Pseudomonas aeruginosa mucA (Sigma factor AlgU negative regulatory protein) [P38107]

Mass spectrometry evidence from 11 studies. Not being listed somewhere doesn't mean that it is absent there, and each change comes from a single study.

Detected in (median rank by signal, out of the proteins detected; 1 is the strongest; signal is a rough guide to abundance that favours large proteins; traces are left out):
- cultured cells: rank 1100 of 3100 (8 studies, middle half 890 to 1400)
- cultured cells (Pseudomonas aeruginosa with Pseudomonas phage WCHPA-P1): rank 2000 of 3400 (1 study)
- cultured cells (Pseudomonas aeruginosa with Pseudomonas phage phiKZ): rank 2200 of 3300 (1 study)

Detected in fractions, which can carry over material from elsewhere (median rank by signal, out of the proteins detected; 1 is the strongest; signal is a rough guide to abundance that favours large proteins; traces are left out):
- cultured cells, membranes: rank 570 of 3600 (1 study)

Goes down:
- hydrogen peroxide (2 h) vs untreated 2 h control [Pseudomonas aeruginosa clinical isolate LESB58 grown in cation-adjusted Mueller-Hinton broth]: 1.6× (n=4)
- phiKZ infection (5 min) vs uninfected, without Juk [Pseudomonas aeruginosa cells grown in culture]: 1.5× (n=3)
- oxaborole-resistant mutant 5 vs wild type [Pseudomonas aeruginosa cultured in LB medium to early stationary phase]: 7.7× (n=4)
- oxaborole-resistant mutant 7 vs wild type [Pseudomonas aeruginosa cultured in LB medium to early stationary phase]: 6× (n=4)
- oxaborole-resistant mutant 10 vs wild type [Pseudomonas aeruginosa cultured in LB medium to early stationary phase]: 5.4× (n=4)
- oxaborole-resistant mutant 11 vs wild type [Pseudomonas aeruginosa cultured in LB medium to early stationary phase]: 8.4× (n=4)

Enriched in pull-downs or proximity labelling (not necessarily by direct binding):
- heme probe IW39 vs DMSO, cells grown in minimal medium [probe-labelled, biotin-enriched proteins from Pseudomonas aeruginosa PAO1 cells]: 2.4× (n=4)
- heme probe IW02 vs DMSO [probe-labelled, biotin-enriched proteins from Pseudomonas aeruginosa PAO1 cells]: 2.6× (n=4)